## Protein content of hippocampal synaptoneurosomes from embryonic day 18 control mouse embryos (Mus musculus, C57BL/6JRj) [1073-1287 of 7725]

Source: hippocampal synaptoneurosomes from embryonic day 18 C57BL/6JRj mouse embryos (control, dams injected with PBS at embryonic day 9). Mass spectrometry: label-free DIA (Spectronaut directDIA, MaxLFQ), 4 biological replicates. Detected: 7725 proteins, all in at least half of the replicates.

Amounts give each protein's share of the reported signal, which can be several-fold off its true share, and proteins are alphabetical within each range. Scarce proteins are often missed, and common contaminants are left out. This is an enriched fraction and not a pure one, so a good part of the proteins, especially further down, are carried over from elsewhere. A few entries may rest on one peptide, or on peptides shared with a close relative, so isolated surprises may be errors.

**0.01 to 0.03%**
* Abcd3 (ATP-binding cassette sub-family D member 3) [P55096]; usual location: peroxisome
* Abhd12 (Lysophosphatidylserine lipase ABHD12) [Q99LR1]; usual location: endoplasmic reticulum and mitochondrion
* Acads (Short-chain specific acyl-CoA dehydrogenase, mitochondrial) [Q07417]; usual location: mitochondrion
* Acly (ATP-citrate synthase) [Q91V92]; usual location: cytoplasm and cytosol
* Acp2 (Lysosomal acid phosphatase) [P24638]; usual location: lysosome
* Acsl3 (Fatty acid CoA ligase Acsl3) [Q9CZW4]; usual location: mitochondrion and peroxisome
* Actn4 (Alpha-actinin-4) [P57780]; usual location: nucleus and cytoplasm
* Actr10 (Actin-related protein 10) [Q9QZB7]; usual location: cytoplasm and cytoskeleton
* Adgrg1 (Adhesion G-protein coupled receptor G1) [Q8K209]; usual location: cell membrane and secreted
* Afdn (Afadin) [Q9QZQ1]; usual location: cell junction and adherens junction
* Ahsa1 (Activator of 90 kDa heat shock protein ATPase homolog 1) [Q8BK64]; usual location: cytoplasm and cytosol
* Akap1 (A-kinase anchor protein 1, mitochondrial) [O08715]; usual location: mitochondrion and endoplasmic reticulum
* Aldh1b1 (Aldehyde dehydrogenase X, mitochondrial) [Q9CZS1]; usual location: mitochondrion
* Aldh1l2 (Mitochondrial 10-formyltetrahydrofolate dehydrogenase) [Q8K009]; usual location: mitochondrion
* Apmap (Adipocyte plasma membrane-associated protein) [Q9D7N9]; usual location: membrane
* Apoa1 (Apolipoprotein A-I) [Q00623]; usual location: secreted
* App (Amyloid-beta precursor protein) [P12023]; usual location: cell membrane and membrane
* Arhgap1 (Rho GTPase-activating protein 1) [Q5FWK3]; usual location: cytoplasm
* Arhgdia (Rho GDP-dissociation inhibitor 1) [Q99PT1]; usual location: cytoplasm
* Arhgef7 (Rho guanine nucleotide exchange factor 7) [Q9ES28]; usual location: cell junction and focal adhesion
* Arl10 (ADP-ribosylation factor-like protein 10) [Q9QXJ4]
* Arvcf (Splicing regulator ARVCF) [P98203]; usual location: cell junction and adherens junction
* Atl2 (Atlastin-2) [Q6PA06]; usual location: endoplasmic reticulum
* Atp13a1 (Endoplasmic reticulum transmembrane helix translocase) [Q9EPE9]; usual location: endoplasmic reticulum
* Atp2a2 (Sarcoplasmic/endoplasmic reticulum calcium ATPase 2) [O55143]; usual location: endoplasmic reticulum and sarcoplasmic reticulum membrane
* Atp5if1 (ATPase inhibitor, mitochondrial) [O35143]; usual location: mitochondrion
* Bckdha (2-oxoisovalerate dehydrogenase subunit alpha, mitochondrial) [P50136]; usual location: mitochondrion
* Bcl2l1 (Bcl-2-like protein 1) [Q64373]; usual location: mitochondrion and nucleus
* Bcl2l13 (Bcl-2-like protein 13) [P59017]; usual location: mitochondrion
* Bcs1l (Mitochondrial chaperone BCS1) [Q9CZP5]; usual location: mitochondrion
* Blmh (Bleomycin hydrolase) [Q8R016]; usual location: cytoplasm and cytoplasmic granule
* Brk1 (Protein BRICK1) [Q91VR8]; usual location: cytoplasm and cytoskeleton
* Brsk2 (Serine/threonine-protein kinase BRSK2) [Q69Z98]; usual location: cytoplasm and cytoskeleton
* Cacybp (Calcyclin-binding protein) [Q9CXW3]; usual location: nucleus and cytoplasm
* Camkv (CaM kinase-like vesicle-associated protein) [Q3UHL1]; usual location: cell membrane and cytoplasmic vesicle membrane
* Ccdc47 (PAT complex subunit CCDC47) [Q9D024]; usual location: endoplasmic reticulum and rough endoplasmic reticulum membrane
* Ccdc90b (Coiled-coil domain-containing protein 90B, mitochondrial) [Q8C3X2]; usual location: mitochondrion
* Chmp6 (Charged multivesicular body protein 6) [P0C0A3]; usual location: endomembrane system and endosome membrane
* Clpp (ATP-dependent Clp protease proteolytic subunit, mitochondrial) [O88696]; usual location: mitochondrion
* Clpx (ATP-dependent clpX-like chaperone, mitochondrial) [Q9JHS4]; usual location: mitochondrion
* Cndp2 (Cytosolic non-specific dipeptidase) [Q9D1A2]; usual location: cytoplasm
* Cnot1 (CCR4-NOT transcription complex subunit 1) [Q6ZQ08]; usual location: cytoplasm and p-body
* Cops4 (COP9 signalosome complex subunit 4) [O88544]; usual location: cytoplasm and nucleus
* Coro1a (Coronin-1A) [O89053]; usual location: cytoplasm and cytoskeleton
* Cox20 (Cytochrome c oxidase assembly protein COX20, mitochondrial) [Q9D7J4]; usual location: mitochondrion
* Cox7a2l (Cytochrome c oxidase subunit 7A2-like, mitochondrial) [Q61387]; usual location: mitochondrion
* Cpe (Carboxypeptidase E) [Q00493]; usual location: cytoplasmic vesicle and secretory vesicle
* Cpt2 (Carnitine O-palmitoyltransferase 2, mitochondrial) [P52825]; usual location: mitochondrion
* Cspg5 (Chondroitin sulfate proteoglycan 5) [Q71M36]; usual location: cell membrane and synaptic cell membrane
* Ctsb (Cathepsin B) [P10605]; usual location: lysosome and melanosome
* Ctsd (Cathepsin D) [P18242]; usual location: lysosome and melanosome
* Daam1 (Disheveled-associated activator of morphogenesis 1) [Q8BPM0]; usual location: cytoplasm and cytoskeleton
* Dbi (Acyl-CoA-binding protein) [P31786]; usual location: endoplasmic reticulum and Golgi
* Dclk2 (Serine/threonine-protein kinase DCLK2) [Q6PGN3]; usual location: cytoplasm and cytoskeleton
* Dctn1 (Dynactin subunit 1) [O08788]; usual location: cytoplasm and cytoskeleton
* Dctn3 (Dynactin subunit 3) [Q9Z0Y1]; usual location: cytoplasm and cytoskeleton
* Ddah1 (N(G),N(G)-dimethylarginine dimethylaminohydrolase 1) [Q9CWS0]
* Ddb1 (DNA damage-binding protein 1) [Q3U1J4]; usual location: cytoplasm and nucleus
* Ddx1 (ATP-dependent RNA helicase DDX1) [Q91VR5]; usual location: nucleus and cytoplasm
* Dhx30 (ATP-dependent RNA helicase DHX30) [Q99PU8]; usual location: cytoplasm and mitochondrion
* Dnajb11 (DnaJ homolog subfamily B member 11) [Q99KV1]; usual location: endoplasmic reticulum
* Dnm2 (Dynamin-2) [P39054]; usual location: cytoplasm and cytoskeleton
* Dpm3 (Dolichol-phosphate mannosyltransferase subunit 3) [Q9D1Q4]; usual location: endoplasmic reticulum
* Edc4 (Enhancer of mRNA-decapping protein 4) [Q3UJB9]; usual location: cytoplasm and p-body
* Edf1 (Endothelial differentiation-related factor 1) [Q9JMG1]; usual location: cytoplasm and nucleus
* Ei24 (Etoposide-induced protein 2.4) [Q61070]; usual location: nucleus and cytoplasm
* Eif3b (Eukaryotic translation initiation factor 3 subunit B) [Q8JZQ9]; usual location: cytoplasm and stress granule
* Eif3e (Eukaryotic translation initiation factor 3 subunit E) [P60229]; usual location: cytoplasm and nucleus
* Eif3l (Eukaryotic translation initiation factor 3 subunit L) [Q8QZY1]; usual location: cytoplasm
* Eif4a2 (Eukaryotic initiation factor 4A-II) [P10630]
* Eif4g1 (Eukaryotic translation initiation factor 4 gamma 1) [Q6NZJ6]; usual location: cytoplasm and nucleus
* Eif4g2 (Eukaryotic translation initiation factor 4 gamma 2) [Q62448]
* Emc4 (ER membrane protein complex subunit 4) [Q9CZX9]; usual location: endoplasmic reticulum
* Entpd2 (Ectonucleoside triphosphate diphosphohydrolase 2) [O55026]; usual location: cell membrane
* Erc1 (ELKS/Rab6-interacting/CAST family member 1) [Q99MI1]; usual location: cytoplasm and cytoskeleton
* Fam136a (Protein FAM136A) [Q9CR98]
* Fam177a1 (Protein FAM177A1) [Q8BR63]
* Fat4 (Protocadherin Fat 4) [Q2PZL6]; usual location: membrane
* Fdxr (NADPH:adrenodoxin oxidoreductase, mitochondrial) [Q61578]; usual location: mitochondrion
* G3bp2 (Ras GTPase-activating protein-binding protein 2) [P97379]; usual location: cytoplasm and stress granule
* G6pdx (Glucose-6-phosphate 1-dehydrogenase X) [Q00612]; usual location: cytoplasm and cytosol
* Gadd45gip1 (Large ribosomal subunit protein mL64) [Q9CR59]; usual location: mitochondrion and nucleus
* Galnt17 (Polypeptide N-acetylgalactosaminyltransferase 17) [Q7TT15]; usual location: Golgi
* Galnt2 (Polypeptide N-acetylgalactosaminyltransferase 2) [Q6PB93]; usual location: Golgi and secreted
* Gba1 (Lysosomal acid glucosylceramidase) [P17439]; usual location: lysosome
* Gcc2 (GRIP and coiled-coil domain-containing protein 2) [Q8CHG3]; usual location: cytoplasm and Golgi
* Get1 (Guided entry of tail-anchored proteins factor 1) [Q8K0D7]; usual location: endoplasmic reticulum
* Git1 (ARF GTPase-activating protein GIT1) [Q68FF6]; usual location: cytoplasm and presynapse
* Gnb3 (Guanine nucleotide-binding protein G(I)/G(S)/G(T) subunit beta-3) [Q61011]
* Gpi (Glucose-6-phosphate isomerase) [P06745]; usual location: cytoplasm and secreted
* Gps1 (COP9 signalosome complex subunit 1) [Q99LD4]; usual location: cytoplasm and nucleus
* Gsk3b (Glycogen synthase kinase-3 beta) [Q9WV60]; usual location: cytoplasm and nucleus
* Hadh (Hydroxyacyl-coenzyme A dehydrogenase, mitochondrial) [Q61425]; usual location: mitochondrion and nucleus
* Hars2 (Histidine--tRNA ligase, mitochondrial) [Q99KK9]; usual location: mitochondrion
* Hibadh (3-hydroxyisobutyrate dehydrogenase, mitochondrial) [Q99L13]; usual location: mitochondrion
* Hint1 (Adenosine 5'-monophosphoramidase HINT1) [P70349]; usual location: cytoplasm and nucleus
* Hmgcs1 (Hydroxymethylglutaryl-CoA synthase, cytoplasmic) [Q8JZK9]; usual location: cytoplasm
* Hnrnpa2b1 (Heterogeneous nuclear ribonucleoproteins A2/B1) [O88569]; usual location: nucleus and nucleoplasm
* Impdh2 (Inosine-5'-monophosphate dehydrogenase 2) [P24547]; usual location: cytoplasm and nucleus
* Ist1 (IST1 homolog) [Q9CX00]; usual location: cytoplasmic vesicle and cytoplasm
* Itm2b (Integral membrane protein 2B) [O89051]; usual location: Golgi and cell membrane
* Kcnj16 (Inward rectifier potassium channel 16) [Q9Z307]; usual location: membrane and basolateral cell membrane
* Kiaa1549 (UPF0606 protein KIAA1549) [Q68FD9]; usual location: membrane and cell projection
* Kif21b (Kinesin-like protein KIF21B) [Q9QXL1]; usual location: cytoplasm and cytoskeleton
* Ldah (Lipid droplet-associated hydrolase) [Q8BVA5]; usual location: lipid droplet and endoplasmic reticulum
* Lman2l (VIP36-like protein) [P59481]; usual location: endoplasmic reticulum and Golgi
* Lmtk3 (Serine/threonine-protein kinase LMTK3) [Q5XJV6]; usual location: membrane and cell projection
* Lrpap1 (Alpha-2-macroglobulin receptor-associated protein) [P55302]; usual location: rough endoplasmic reticulum lumen and endoplasmic reticulum
* Lss (Lanosterol synthase) [Q8BLN5]; usual location: endoplasmic reticulum
* Manf (Mesencephalic astrocyte-derived neurotrophic factor) [Q9CXI5]; usual location: secreted and endoplasmic reticulum
* Mark3 (MAP/microtubule affinity-regulating kinase 3) [Q03141]; usual location: cell membrane and cell projection
* Mcat (Malonyl-CoA-acyl carrier protein transacylase, mitochondrial) [Q8R3F5]; usual location: mitochondrion
* Mesd (LRP chaperone MESD) [Q9ERE7]; usual location: endoplasmic reticulum
* Mest (Mesoderm-specific transcript protein) [Q07646]; usual location: endoplasmic reticulum
* Mlec (Malectin) [Q6ZQI3]; usual location: endoplasmic reticulum
* Mmaa (Methylmalonic aciduria type A homolog, mitochondrial) [Q8C7H1]; usual location: mitochondrion and cytoplasm
* Mrpl19 (Large ribosomal subunit protein bL19m) [Q9D338]; usual location: mitochondrion
* Mrpl2 (Large ribosomal subunit protein uL2m) [Q9D773]; usual location: mitochondrion
* Mrps16 (Small ribosomal subunit protein bS16m) [Q9CPX7]; usual location: mitochondrion
* Mrps23 (Small ribosomal subunit protein mS23) [Q8VE22]; usual location: mitochondrion
* Mrps26 (Small ribosomal subunit protein mS26) [Q80ZS3]; usual location: mitochondrion
* Mrps27 (Small ribosomal subunit protein mS27) [Q8BK72]; usual location: cytoplasm and mitochondrion
* Mrps30 (Large ribosomal subunit protein mL65) [Q9D0G0]; usual location: mitochondrion
* Myef2 (Myelin expression factor 2) [Q8C854]; usual location: nucleus
* Myh9 (Myosin-9) [Q8VDD5]; usual location: cytoplasm and cytoskeleton
* Myo18a (Unconventional myosin-XVIIIa) [Q9JMH9]; usual location: Golgi and cytoplasm
* Naa15 (N-alpha-acetyltransferase 15, NatA auxiliary subunit) [Q80UM3]; usual location: cytoplasm and nucleus
* Napb (Beta-soluble NSF attachment protein) [P28663]; usual location: membrane
* Nbea (Neurobeachin) [Q9EPN1]; usual location: membrane and endomembrane system
* Ncam2 (Neural cell adhesion molecule 2) [O35136]; usual location: cell membrane
* Ncan (Neurocan core protein) [P55066]; usual location: secreted
* Nipsnap3b (Protein NipSnap homolog 3B) [Q9CQE1]; usual location: cytoplasm and cytosol
* Nlgn3 (Neuroligin-3) [Q8BYM5]; usual location: cell membrane and synapse
* Nln (Neurolysin, mitochondrial) [Q91YP2]; usual location: mitochondrion and cytoplasm
* Nsdhl (Sterol-4-alpha-carboxylate 3-dehydrogenase, decarboxylating) [Q9R1J0]; usual location: endoplasmic reticulum and lipid droplet
* Osbpl8 (Oxysterol-binding protein-related protein 8) [B9EJ86]; usual location: endoplasmic reticulum and nucleus
* P4ha1 (Prolyl 4-hydroxylase subunit alpha-1) [Q60715]; usual location: endoplasmic reticulum
* Parp1 (Poly [ADP-ribose] polymerase 1) [P11103]; usual location: chromosome and nucleus
* Pcyox1 (Prenylcysteine oxidase 1) [Q9CQF9]; usual location: lysosome
* Pdk3 ([Pyruvate dehydrogenase (acetyl-transferring)] kinase isozyme 3, mitochondrial) [Q922H2]; usual location: mitochondrion
* Pdpr (Pyruvate dehydrogenase phosphatase regulatory subunit, mitochondrial) [Q7TSQ8]; usual location: mitochondrion
* Pfkl (ATP-dependent 6-phosphofructokinase, liver type) [P12382]; usual location: cytoplasm
* Pfkm (ATP-dependent 6-phosphofructokinase, muscle type) [P47857]; usual location: cytoplasm and cell projection
* Pfn1 (Profilin-1) [P62962]; usual location: cytoplasm and cytoskeleton
* Pgd (6-phosphogluconate dehydrogenase, decarboxylating) [Q9DCD0]; usual location: cytoplasm
* Pip4k2b (Phosphatidylinositol 5-phosphate 4-kinase type-2 beta) [Q80XI4]; usual location: endoplasmic reticulum and cell membrane
* Pip4p2 (Type 2 phosphatidylinositol 4,5-bisphosphate 4-phosphatase) [Q9CZX7]; usual location: late endosome membrane and lysosome
* Poldip2 (Polymerase delta-interacting protein 2) [Q91VA6]; usual location: mitochondrion and nucleus
* Ppa1 (Inorganic pyrophosphatase) [Q9D819]; usual location: cytoplasm
* Ppp2r5e (Serine/threonine-protein phosphatase 2A 56 kDa regulatory subunit epsilon isoform) [Q61151]; usual location: cytoplasm
* Prdx6 (Peroxiredoxin-6) [O08709]; usual location: cytoplasm and lysosome
* Prpf19 (Pre-mRNA-processing factor 19) [Q99KP6]; usual location: nucleus and nucleoplasm
* Prrt2 (Proline-rich transmembrane protein 2) [E9PUL5]; usual location: cell membrane and presynaptic cell membrane
* Prxl2a (Peroxiredoxin-like 2A) [Q9CYH2]; usual location: cytoplasm and secreted
* Psmd1 (26S proteasome non-ATPase regulatory subunit 1) [Q3TXS7]
* Psmd13 (26S proteasome non-ATPase regulatory subunit 13) [Q9WVJ2]
* Psmd6 (26S proteasome non-ATPase regulatory subunit 6) [Q99JI4]
* Psme1 (Proteasome activator complex subunit 1) [P97371]
* Ptges3 (Prostaglandin E synthase 3) [Q9R0Q7]; usual location: cytoplasm
* Ptms (Parathymosin) [Q9D0J8]
* Ptprz1 (Receptor-type tyrosine-protein phosphatase zeta) [B9EKR1]; usual location: cell membrane and secreted
* Qars1 (Glutamine--tRNA ligase) [Q8BML9]; usual location: cytoplasm and cytosol
* Rab8b (Ras-related protein Rab-8B) [P61028]; usual location: cell membrane and cytoplasmic vesicle
* Rad23b (UV excision repair protein RAD23 homolog B) [P54728]; usual location: nucleus and cytoplasm
* Reep2 (Receptor expression-enhancing protein 2) [Q8VCD6]; usual location: membrane
* Rftn1 (Raftlin) [Q6A0D4]; usual location: cell membrane and cytoplasm
* Romo1 (Reactive oxygen species modulator 1) [P60603]; usual location: mitochondrion
* Rtcb (RNA-splicing ligase RtcB homolog) [Q99LF4]; usual location: nucleus and cytoplasm
* Rtn4rl2 (Reticulon-4 receptor-like 2) [Q7M6Z0]; usual location: cell membrane and membrane raft
* Sars1 (Serine--tRNA ligase, cytoplasmic) [P26638]; usual location: cytoplasm and nucleus
* Scamp5 (Secretory carrier-associated membrane protein 5) [Q9JKD3]; usual location: cell membrane and Golgi
* Sdr39u1 (Epimerase family protein SDR39U1) [Q5M8N4]
* Sec31a (Protein transport protein Sec31A) [Q3UPL0]; usual location: cytoplasm and cytoplasmic vesicle
* Sec63 (Translocation protein SEC63 homolog) [Q8VHE0]; usual location: endoplasmic reticulum
* Shisa6 (Protein shisa-6) [Q3UH99]; usual location: postsynaptic density membrane
* Slc12a2 (Solute carrier family 12 member 2) [P55012]; usual location: basolateral cell membrane
* Slc25a10 (Mitochondrial dicarboxylate carrier) [Q9QZD8]; usual location: mitochondrion
* Slc25a17 (Peroxisomal membrane protein PMP34) [O70579]; usual location: cytoplasm and peroxisome
* Slc27a1 (Long-chain fatty acid transport protein 1) [Q60714]; usual location: cell membrane and mitochondrion
* Slc32a1 (Vesicular inhibitory amino acid transporter) [O35633]; usual location: cytoplasmic vesicle membrane and presynapse
* Slc35b2 (Adenosine 3'-phospho 5'-phosphosulfate transporter 1) [Q91ZN5]; usual location: Golgi
* Slc8a1 (Sodium/calcium exchanger 1) [P70414]; usual location: cell membrane
* Snap47 (Synaptosomal-associated protein 47) [Q8R570]; usual location: endomembrane system and cytoplasm
* Snx3 (Sorting nexin-3) [O70492]; usual location: early endosome and cytoplasmic vesicle
* Spcs1 (Signal peptidase complex subunit 1) [Q9D958]; usual location: endoplasmic reticulum
* Stard3nl (STARD3 N-terminal-like protein) [Q9DCI3]; usual location: late endosome membrane
* Synj2bp (Synaptojanin-2-binding protein) [Q9D6K5]; usual location: mitochondrion and cytoplasm
* Tamm41 (Phosphatidate cytidylyltransferase, mitochondrial) [Q3TUH1]; usual location: mitochondrion
* Tbl2 (Transducin beta-like protein 2) [Q9R099]
* Tenm3 (Teneurin-3) [Q9WTS6]; usual location: cell membrane and cell projection
* Tf (Serotransferrin) [Q921I1]; usual location: secreted
* Tfam (Transcription factor A, mitochondrial) [P40630]; usual location: mitochondrion and nucleus
* Thnsl1 (Threonine synthase-like 1) [Q8BH55]
* Timm44 (Mitochondrial import inner membrane translocase subunit TIM44) [O35857]; usual location: mitochondrion
* Tmed4 (Transmembrane emp24 domain-containing protein 4) [Q8R1V4]; usual location: endoplasmic reticulum
* Tmeff1 (Tomoregulin-1) [Q6PFE7]; usual location: cell membrane
* Tmem132a (Transmembrane protein 132A) [Q922P8]; usual location: Golgi and endoplasmic reticulum
* Tmem160 (Transmembrane protein 160) [Q9D938]; usual location: mitochondrion
* Tmem177 (Transmembrane protein 177) [Q8BPE4]; usual location: mitochondrion
* Tmem9 (Proton-transporting V-type ATPase complex assembly regulator TMEM9) [Q9CR23]; usual location: lysosome and late endosome membrane
* Tnik (Traf2 and NCK-interacting protein kinase) [P83510]; usual location: nucleus and cytoplasm
* Tomm5 (Mitochondrial import receptor subunit TOM5 homolog) [B1AXP6]; usual location: mitochondrion
* Tpp2 (Tripeptidyl-peptidase 2) [Q64514]; usual location: cytoplasm and nucleus
* Tubb4a (Tubulin beta-4A chain) [Q9D6F9]; usual location: cytoplasm and cytoskeleton
* Ube2k (Ubiquitin-conjugating enzyme E2 K) [P61087]; usual location: cytoplasm
* Ube2m (NEDD8-conjugating enzyme Ubc12) [P61082]
* Ubxn4 (UBX domain-containing protein 4) [Q8VCH8]; usual location: endoplasmic reticulum and nucleus
* Uggt1 (UDP-glucose:glycoprotein glucosyltransferase 1) [Q6P5E4]; usual location: endoplasmic reticulum
* Uqcc2 (Ubiquinol-cytochrome c reductase complex assembly factor 2) [Q9CQY6]; usual location: mitochondrion
* Usp9x (Ubiquitin carboxyl-terminal hydrolase 9X) [P70398]; usual location: cytoplasm and cytosol
* Vkorc1 (Vitamin K epoxide reductase complex subunit 1) [Q9CRC0]; usual location: endoplasmic reticulum
* Vkorc1l1 (Vitamin K epoxide reductase complex subunit 1-like protein 1) [Q6TEK5]; usual location: endoplasmic reticulum
* Vps45 (Vacuolar protein sorting-associated protein 45) [P97390]; usual location: Golgi and endosome membrane
* Yars1 (Tyrosine--tRNA ligase, cytoplasmic) [Q91WQ3]; usual location: cytoplasm and nucleus
* Zc2hc1a (Zinc finger C2HC domain-containing protein 1A) [Q8BJH1]